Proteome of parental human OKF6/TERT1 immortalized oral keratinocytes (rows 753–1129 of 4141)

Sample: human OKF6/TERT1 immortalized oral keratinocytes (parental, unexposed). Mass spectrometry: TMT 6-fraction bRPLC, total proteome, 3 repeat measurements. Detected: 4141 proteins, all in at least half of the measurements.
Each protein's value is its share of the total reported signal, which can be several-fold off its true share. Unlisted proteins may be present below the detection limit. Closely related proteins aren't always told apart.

Gene name,Protein name,Amount (ppm)
TOMM70,Mitochondrial import receptor subunit TOM70,350
ARHGEF1,Rho guanine nucleotide exchange factor 1,350
RBM8A,RNA-binding protein 8A,350
CYCS,Cytochrome c,350
PRDX5,"Peroxiredoxin-5, mitochondrial",350
DDX42,ATP-dependent RNA helicase DDX42,350
PFKL,"ATP-dependent 6-phosphofructokinase, liver type",350
TES,Testin,350
PSMB7,Proteasome subunit beta type-7,350
ATL3,Atlastin-3,350
SMARCA5,SWI/SNF-related matrix-associated actin-dependent regulator of chromatin subfamily A member 5,350
TIMM44,Mitochondrial import inner membrane translocase subunit TIM44,350
IK,Protein Red,350
GRPEL1,"GrpE protein homolog 1, mitochondrial",350
RBM25,RNA-binding protein 25,350
PAK2,Serine/threonine-protein kinase PAK 2,350
OSBP,Oxysterol-binding protein 1,350
BZW2,eIF5-mimic protein 1,350
BASP1,Brain acid soluble protein 1,350
RPL36,Large ribosomal subunit protein eL36,340
AFG3L2,Mitochondrial inner membrane m-AAA protease component AFG3L2,340
GDI1,Rab GDP dissociation inhibitor alpha,340
EIF3I,Eukaryotic translation initiation factor 3 subunit I,340
JUP,junction plakoglobin isoform X1,340
HSD17B12,Very-long-chain 3-oxoacyl-CoA reductase,340
FUS,RNA-binding protein FUS,340
RTRAF,"RNA transcription, translation and transport factor protein",340
UBE2N,Ubiquitin-conjugating enzyme E2 N,340
PNPT1,"Polyribonucleotide nucleotidyltransferase 1, mitochondrial",340
LGALS3BP,Galectin-3-binding protein,340
PRRC1,Protein PRRC1,340
DHX29,ATP-dependent RNA helicase DHX29,340
XPNPEP1,Xaa-Pro aminopeptidase 1,340
S100A13,Protein S100-A13,340
NCKAP1,Nck-associated protein 1,340
CDC42,Cell division control protein 42 homolog,340
SNRNP70,U1 small nuclear ribonucleoprotein 70 kDa,340
PDCD10,Programmed cell death protein 10,340
SSBP1,"Single-stranded DNA-binding protein, mitochondrial",340
PSMB1,Proteasome subunit beta type-1,340
PRDX4,peroxiredoxin-4 isoform X1,340
ATP5IF1,"ATPase inhibitor, mitochondrial",340
CYB5R1,NADH-cytochrome b5 reductase 1,340
THOC3,THO complex subunit 3,340
SRRM2,Serine/arginine repetitive matrix protein 2,340
ISG15,Ubiquitin-like protein ISG15,340
GALNT2,polypeptide N-acetylgalactosaminyltransferase 2 isoform X1,340
CLINT1,Clathrin interactor 1,340
RANGAP1,ran GTPase-activating protein 1 isoform X1,330
AKR1B1,Aldo-keto reductase family 1 member B1,330
GLRX3,Glutaredoxin-3,330
FABP5,Fatty acid-binding protein 5,330
PSMD8,26S proteasome non-ATPase regulatory subunit 8,330
RAB3GAP1,Rab3 GTPase-activating protein catalytic subunit,330
MARCKS,Myristoylated alanine-rich C-kinase substrate,330
ZMPSTE24,CAAX prenyl protease 1 homolog,330
SAMHD1,Deoxynucleoside triphosphate triphosphohydrolase SAMHD1,330
UQCRFS1,"Cytochrome b-c1 complex subunit Rieske, mitochondrial",330
TMPO,"Lamina-associated polypeptide 2, isoforms beta/gamma",330
AIMP2,Aminoacyl tRNA synthase complex-interacting multifunctional protein 2,330
BTF3,Transcription factor BTF3,330
IPO9,Importin-9,330
NDUFS1,"NADH-ubiquinone oxidoreductase 75 kDa subunit, mitochondrial",330
IPO7,Importin-7,330
VBP1,Prefoldin subunit 3,330
XRN2,5'-3' exoribonuclease 2,330
PLCB3,"1-phosphatidylinositol 4,5-bisphosphate phosphodiesterase beta-3",330
PACSIN2,Protein kinase C and casein kinase substrate in neurons protein 2,330
ATP5PB,"ATP synthase peripheral stalk subunit b, mitochondrial",330
ATP6V1C1,V-type proton ATPase subunit C 1,330
AHSA1,Activator of 90 kDa heat shock protein ATPase homolog 1,330
FBL,rRNA 2'-O-methyltransferase fibrillarin,330
EIF3D,Eukaryotic translation initiation factor 3 subunit D,330
SRI,Sorcin,330
AP1B1,AP-1 complex subunit beta-1,330
CHMP4B,Charged multivesicular body protein 4b,320
AGPS,"Alkyldihydroxyacetonephosphate synthase, peroxisomal",320
SNX2,Sorting nexin-2,320
CTNNB1,Catenin beta-1,320
SPAG9,C-Jun-amino-terminal kinase-interacting protein 4 isoform X2,320
RPLP2,Large ribosomal subunit protein P2,320
PTPN11,tyrosine-protein phosphatase non-receptor type 11 isoform X1,320
CTSC,Dipeptidyl peptidase 1,320
ATP6V1E1,V-type proton ATPase subunit E 1,320
PSMB8,Proteasome subunit beta type-8,320
RAB10,Ras-related protein Rab-10,320
ARF1,ADP-ribosylation factor 1,320
AP2B1,AP-2 complex subunit beta,320
LDLR,Low-density lipoprotein receptor,320
HM13,Signal peptide peptidase,320
ZC3H15,Zinc finger CCCH domain-containing protein 15,320
CNN2,Calponin-2,320
TPM4,Tropomyosin alpha-4 chain,320
ITGA3,Integrin alpha-3,310
UQCRB,Cytochrome b-c1 complex subunit 7,310
PSMD6,26S proteasome non-ATPase regulatory subunit 6,310
OPA1,"Dynamin-like GTPase OPA1, mitochondrial",310
UMPS,Uridine 5'-monophosphate synthase,310
NACA,"Nascent polypeptide-associated complex subunit alpha, muscle-specific form",310
EML2,Echinoderm microtubule-associated protein-like 2,310
DBI,Acyl-CoA-binding protein,310
EPB41L2,band 4.1-like protein 2 isoform X1,310
EIF3F,Eukaryotic translation initiation factor 3 subunit F,310
CLTA,Clathrin light chain A,310
LRPAP1,Alpha-2-macroglobulin receptor-associated protein,310
HNRNPUL1,heterogeneous nuclear ribonucleoprotein U-like protein 1 isoform X1,310
TAF15,TATA-binding protein-associated factor 2N,310
DECR1,"2,4-dienoyl-CoA reductase [(3E)-enoyl-CoA-producing], mitochondrial",310
SAMD9,Sterile alpha motif domain-containing protein 9,310
TJP2,tight junction protein ZO-2 isoform X2,310
RPS26,Small ribosomal subunit protein eS26,310
CLIC4,Chloride intracellular channel protein 4,310
ADA,Adenosine deaminase,310
PSAT1,Phosphoserine aminotransferase,310
SRSF7,Serine/arginine-rich splicing factor 7,300
MARS1,"Methionine--tRNA ligase, cytoplasmic",300
SWAP70,Switch-associated protein 70,300
MCM7,DNA replication licensing factor MCM7,300
THYN1,thymocyte nuclear protein 1 isoform X1,300
SRP14,Signal recognition particle 14 kDa protein,300
RPS15,40S ribosomal protein S15 isoform 1,300
FAT2,Protocadherin Fat 2,300
DDX6,Probable ATP-dependent RNA helicase DDX6,300
SLC25A5,ADP/ATP translocase 2,300
PGM3,Phosphoacetylglucosamine mutase,300
IKBIP,Inhibitor of nuclear factor kappa-B kinase-interacting protein,300
PRPF6,Pre-mRNA-processing factor 6,300
HGS,Hepatocyte growth factor-regulated tyrosine kinase substrate,300
PALLD,palladin isoform X2,300
EIF4A3,Eukaryotic initiation factor 4A-III,300
NMT1,Glycylpeptide N-tetradecanoyltransferase 1,300
ADSS2,Adenylosuccinate synthetase isozyme 2,300
DDX18,ATP-dependent RNA helicase DDX18,300
RPA1,Replication protein A 70 kDa DNA-binding subunit,300
MANF,Mesencephalic astrocyte-derived neurotrophic factor,300
SAFB,Scaffold attachment factor B1,290
EEF1E1,Eukaryotic translation elongation factor 1 epsilon-1,290
CSTA,Cystatin-A,290
ACSS2,"acetyl-coenzyme A synthetase, cytoplasmic isoform X1",290
SEC24C,Protein transport protein Sec24C,290
MTDH,Protein LYRIC,290
NARS1,"Asparagine--tRNA ligase, cytoplasmic",290
APEX1,DNA repair nuclease/redox regulator APEX1,290
H1-2,Histone H1.2,290
OXCT1,"Succinyl-CoA:3-ketoacid coenzyme A transferase 1, mitochondrial",290
IL1B,Interleukin-1 beta,290
DYNC1I2,Cytoplasmic dynein 1 intermediate chain 2,290
LUC7L3,luc7-like protein 3 isoform X1,290
MYBBP1A,Myb-binding protein 1A,290
PTK2,focal adhesion kinase 1 isoform X2,290
TARDBP,TAR DNA-binding protein 43,290
FKBP10,peptidyl-prolyl cis-trans isomerase FKBP10 isoform X1,290
TFAM,"Transcription factor A, mitochondrial",290
PXN,paxillin isoform X1,290
RPS14,Small ribosomal subunit protein uS11,290
LYPLA2,acyl-protein thioesterase 2 isoform X1,290
DYNLL1,"Dynein light chain 1, cytoplasmic",290
TOR1AIP1,Torsin-1A-interacting protein 1,290
DHCR24,Delta(24)-sterol reductase,290
PARP14,Protein mono-ADP-ribosyltransferase PARP14,290
NAP1L1,nucleosome assembly protein 1-like 1 isoform X1,290
ARPC4,Actin-related protein 2/3 complex subunit 4,290
MAPRE1,Microtubule-associated protein RP/EB family member 1,290
PDAP1,28 kDa heat- and acid-stable phosphoprotein,290
AP1M1,AP-1 complex subunit mu-1,290
FARSA,Phenylalanine--tRNA ligase alpha subunit,290
DSG2,Desmoglein-2,280
VAV2,guanine nucleotide exchange factor VAV2 isoform X1,280
NAT10,RNA cytidine acetyltransferase,280
PKM,pyruvate kinase PKM isoform X1,280
CTPS1,CTP synthase 1,280
IDI1,Isopentenyl-diphosphate Delta-isomerase 1,280
COL7A1,Collagen alpha-1(VII) chain,280
TRIP10,Cdc42-interacting protein 4,280
HNRNPH3,Heterogeneous nuclear ribonucleoprotein H3,280
SMAP,Small acidic protein,280
CASP1,Caspase-1,280
RAB3GAP2,Rab3 GTPase-activating protein non-catalytic subunit,280
NUDT5,ADP-sugar pyrophosphatase,280
ARHGDIB,Rho GDP-dissociation inhibitor 2,280
CSNK1A1,Casein kinase I isoform alpha,280
PPID,Peptidyl-prolyl cis-trans isomerase D,280
TOP2A,DNA topoisomerase 2-alpha,280
H2AZ1,Histone H2A.Z,280
PDLIM4,PDZ and LIM domain protein 4,280
PSMB4,Proteasome subunit beta type-4,280
ATP6V1B2,"V-type proton ATPase subunit B, brain isoform",280
ELOC,Elongin-C,280
ACOT9,"Acyl-coenzyme A thioesterase 9, mitochondrial",270
TRMT10C,tRNA methyltransferase 10 homolog C,270
OCIAD2,OCIA domain-containing protein 2,270
APMAP,Adipocyte plasma membrane-associated protein,270
H2AX,Histone H2AX,270
PHPT1,14 kDa phosphohistidine phosphatase,270
MTA2,Metastasis-associated protein MTA2,270
TBRG4,protein TBRG4 isoform 3,270
MAGOHB,Protein mago nashi homolog 2,270
GSR,"Glutathione reductase, mitochondrial",270
SCP2,Sterol carrier protein 2,270
CCAR1,Cell division cycle and apoptosis regulator protein 1,270
YKT6,Synaptobrevin homolog YKT6,270
GAPVD1,GTPase-activating protein and VPS9 domain-containing protein 1,270
VAT1,Synaptic vesicle membrane protein VAT-1 homolog,270
PGAM5,"Serine/threonine-protein phosphatase PGAM5, mitochondrial",270
METAP1,Methionine aminopeptidase 1,270
OGDH,2-oxoglutarate dehydrogenase complex component E1,270
SNW1,SNW domain-containing protein 1 isoform 1,270
PITPNA,Phosphatidylinositol transfer protein alpha isoform,270
LONP1,"Lon protease homolog, mitochondrial",270
PDCD11,protein RRP5 homolog isoform X1,270
HSDL2,Hydroxysteroid dehydrogenase-like protein 2,270
CPNE3,Copine-3,270
COPG2,Coatomer subunit gamma-2,270
ASCC3,activating signal cointegrator 1 complex subunit 3 isoform X1,270
ZYX,zyxin isoform X1,270
H1-10,Histone H1.10,260
MESD,LRP chaperone MESD,260
LYAR,Cell growth-regulating nucleolar protein,260
SRSF6,Serine/arginine-rich splicing factor 6,260
RPS6KA1,Ribosomal protein S6 kinase alpha-1,260
USP9X,probable ubiquitin carboxyl-terminal hydrolase FAF-X isoform X1,260
RAI14,Ankycorbin,260
USP7,ubiquitin carboxyl-terminal hydrolase 7 isoform X1,260
DRG1,Developmentally-regulated GTP-binding protein 1,260
TWF1,Twinfilin-1,260
SRP9,Signal recognition particle 9 kDa protein,260
PCBP1,Poly(rC)-binding protein 1,260
SMC4,Structural maintenance of chromosomes protein 4,260
VPS26A,Vacuolar protein sorting-associated protein 26A,260
PPP1R13L,RelA-associated inhibitor,260
API5,apoptosis inhibitor 5 isoform X1,260
SAP18,Histone deacetylase complex subunit SAP18,260
ADK,Adenosine kinase,260
NAA10,N-alpha-acetyltransferase 10,260
NDUFA9,"NADH dehydrogenase [ubiquinone] 1 alpha subcomplex subunit 9, mitochondrial",260
TXLNA,alpha-taxilin isoform X1,260
HCFC1,host cell factor 1 isoform X1,260
ABCF2,ATP-binding cassette sub-family F member 2,260
GTF2I,General transcription factor II-I,260
SEC23A,protein transport protein Sec23A isoform X1,260
UCHL3,Ubiquitin carboxyl-terminal hydrolase isozyme L3,260
SLC25A6,ADP/ATP translocase 3,250
KRT6B,"Keratin, type II cytoskeletal 6B",250
RAB2A,Ras-related protein Rab-2A,250
DNM2,Dynamin-2,250
KLC1,Kinesin light chain 1,250
BPNT1,"3'(2'),5'-bisphosphate nucleotidase 1",250
DARS2,"Aspartate--tRNA ligase, mitochondrial",250
CARS1,"Cysteine--tRNA ligase, cytoplasmic",250
SRSF3,Serine/arginine-rich splicing factor 3,250
ACAD9,"Complex I assembly factor ACAD9, mitochondrial",250
PDHB,"Pyruvate dehydrogenase E1 component subunit beta, mitochondrial",250
SRSF2,Serine/arginine-rich splicing factor 2,250
TFG,Protein TFG,250
MICALL1,MICAL-like protein 1 isoform X1,250
HSD17B10,3-hydroxyacyl-CoA dehydrogenase type-2,250
ERC1,ELKS/Rab6-interacting/CAST family member 1 isoform X6,250
FUBP3,Far upstream element-binding protein 3,250
SP100,Nuclear autoantigen Sp-100,250
NPC2,epididymal secretory protein E1 isoform X1,250
GPX1,Glutathione peroxidase 1,250
ILK,Scaffold protein ILK,250
BAIAP2,brain-specific angiogenesis inhibitor 1-associated protein 2 isoform X5,250
COMT,catechol O-methyltransferase isoform X1,250
JPT1,Jupiter microtubule associated homolog 1,250
ARL6IP5,PRA1 family protein 3,250
ALDH3A2,Aldehyde dehydrogenase family 3 member A2,250
TUBB4B,Tubulin beta-4B chain,250
ABHD14A-ACY1,ABHD14A-ACY1 readthrough (NMD candidate),250
CUL3,Cullin-3,250
SNRPA1,U2 small nuclear ribonucleoprotein A',250
MCM5,DNA replication licensing factor MCM5,250
NUTF2,Nuclear transport factor 2,250
UFD1,Ubiquitin recognition factor in ER-associated degradation protein 1,250
SUCLG1,"Succinate--CoA ligase [ADP/GDP-forming] subunit alpha, mitochondrial",250
ACSL3,Fatty acid CoA ligase Acsl3,240
SCRN1,Secernin-1,240
SEC14L2,SEC14-like protein 2,240
FXR1,fragile X mental retardation syndrome-related protein 1 isoform X1,240
DNAJC8,DnaJ homolog subfamily C member 8,240
PHF5A,PHD finger-like domain-containing protein 5A,240
FAM3C,Protein FAM3C,240
SRSF9,Serine/arginine-rich splicing factor 9,240
UBAP2L,ubiquitin-associated protein 2-like isoform X1,240
CIAPIN1,Anamorsin,240
S100A16,Protein S100-A16,240
LGALS3,galectin-3 isoform X1,240
NUCB1,Nucleobindin-1,240
LRRC47,Leucine-rich repeat-containing protein 47,240
NUDT21,Cleavage and polyadenylation specificity factor subunit 5,240
CORO1B,Coronin-1B,240
AIMP1,Aminoacyl tRNA synthase complex-interacting multifunctional protein 1,240
SEC61A1,Protein transport protein Sec61 subunit alpha isoform 1,240
UBE2L3,Ubiquitin-conjugating enzyme E2 L3,240
ANXA7,Annexin A7,240
BICD2,Protein bicaudal D homolog 2,240
TM9SF2,Transmembrane 9 superfamily member 2,240
EIF1AX,"Eukaryotic translation initiation factor 1A, X-chromosomal",240
PNN,Pinin,240
PGLS,6-phosphogluconolactonase,240
PSMD7,26S proteasome non-ATPase regulatory subunit 7,240
ALDH4A1,"Delta-1-pyrroline-5-carboxylate dehydrogenase, mitochondrial",240
TTLL12,Tubulin--tyrosine ligase-like protein 12,240
EXOSC10,exosome component 10 isoform X1,240
DNAJA1,DnaJ homolog subfamily A member 1,240
EIF3G,Eukaryotic translation initiation factor 3 subunit G,240
NUP54,Nucleoporin p54,240
HMGB2,High mobility group protein B2,230
PRDX3,"Thioredoxin-dependent peroxide reductase, mitochondrial",230
SRM,Spermidine synthase,230
USP15,Ubiquitin carboxyl-terminal hydrolase 15,230
GLUL,Glutamine synthetase,230
RPS28,Small ribosomal subunit protein eS28,230
HEATR1,HEAT repeat-containing protein 1,230
APRT,Adenine phosphoribosyltransferase,230
NSDHL,"sterol-4-alpha-carboxylate 3-dehydrogenase, decarboxylating isoform X1",230
EIF3M,Eukaryotic translation initiation factor 3 subunit M,230
SORD,Sorbitol dehydrogenase,230
CCDC6,Coiled-coil domain-containing protein 6,230
TRA2B,Transformer-2 protein homolog beta,230
RAB1B,Ras-related protein Rab-1B,230
PYCARD,Apoptosis-associated speck-like protein containing a CARD,230
TNPO1,Transportin-1,230
FKBP8,Peptidyl-prolyl cis-trans isomerase FKBP8,230
TXNDC17,Thioredoxin domain-containing protein 17,230
BANF1,Barrier-to-autointegration factor,230
ANP32A,Acidic leucine-rich nuclear phosphoprotein 32 family member A,230
VAPB,Vesicle-associated membrane protein-associated protein B/C,230
ALDH1A1,Aldehyde dehydrogenase 1A1,230
TUBB2A,Tubulin beta-2A chain,230
ACSL4,Long-chain-fatty-acid--CoA ligase 4,230
PPIF,"Peptidyl-prolyl cis-trans isomerase F, mitochondrial",230
CUL4A,Cullin-4A,230
SON,Protein SON,230
PLBD2,Putative phospholipase B-like 2,230
PCBP2,Poly(rC)-binding protein 2,230
TMED2,Transmembrane emp24 domain-containing protein 2,230
TNS4,Tensin-4,230
MTHFD1L,"monofunctional C1-tetrahydrofolate synthase, mitochondrial isoform X1",230
SNRPG,Small nuclear ribonucleoprotein G,230
PES1,Pescadillo homolog,230
MRPS9,Small ribosomal subunit protein uS9m,230
CHMP2B,Charged multivesicular body protein 2b,230
MT2A,Metallothionein-2,230
GET3,ATPase GET3,230
MCM2,DNA replication licensing factor MCM2,220
ERH,Enhancer of rudimentary homolog,220
PSMB5,Proteasome subunit beta type-5,220
ERAP1,endoplasmic reticulum aminopeptidase 1 isoform X1,220
SEC63,Translocation protein SEC63 homolog,220
EPHA2,Ephrin type-A receptor 2,220
LSS,lanosterol synthase isoform X1,220
PMPCA,mitochondrial-processing peptidase subunit alpha isoform X1,220
PSMD9,26S proteasome non-ATPase regulatory subunit 9,220
NIT2,Omega-amidase NIT2,220
DDX39B,Spliceosome RNA helicase DDX39B,220
SLC16A3,Monocarboxylate transporter 4,220
KRT16,"Keratin, type I cytoskeletal 16",220
CCDC124,Coiled-coil domain-containing protein 124,220
FTH1,Ferritin heavy chain,220
HEBP2,Heme-binding protein 2,220
SNRPB,Small nuclear ribonucleoprotein-associated proteins B and B',220
BLVRA,Biliverdin reductase A,220
NDRG1,Protein NDRG1,220
CAVIN3,Caveolae-associated protein 3,220
ALDH1B1,"Aldehyde dehydrogenase X, mitochondrial",220
COPE,Coatomer subunit epsilon,220
ARPC3,Actin-related protein 2/3 complex subunit 3,220
EIF2A,Eukaryotic translation initiation factor 2A,220
KYNU,Kynureninase,220
AK3,"GTP:AMP phosphotransferase AK3, mitochondrial",220
MTPN,Myotrophin,220
MRPS31,Small ribosomal subunit protein mS31,220
NFKB2,nuclear factor NF-kappa-B p100 subunit isoform X1,220
PRPF4,U4/U6 small nuclear ribonucleoprotein Prp4,220
TIPRL,TIP41-like protein,220
SLFN5,Schlafen family member 5,220